== PP_1787 – Tetratricopeptide repeat protein, Pseudomonas putida ==

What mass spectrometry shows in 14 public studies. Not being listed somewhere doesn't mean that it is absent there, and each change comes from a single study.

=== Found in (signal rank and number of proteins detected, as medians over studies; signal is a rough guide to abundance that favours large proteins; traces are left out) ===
* cultured cells  #420 of 2000 (14 studies, middle half 310 to 530)

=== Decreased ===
* engineered Pseudomonas putida KT2440 strain 2162 cells; gacA deletion vs parent strain: 2.8x (n=4)
* genome-reduced Pseudomonas putida KT2440 SEM1.4 cells grown on acetate minimal medium; acetate-evolved clone vs parental strain, both grown in 100 mM acetate: 2x (n=4)
* genome-reduced Pseudomonas putida KT2440 SEM1.4 cells grown on acetate minimal medium; gacA E197K and fabB L77P double mutant vs parental strain, both grown in 100 mM acetate: 1.9x (n=4)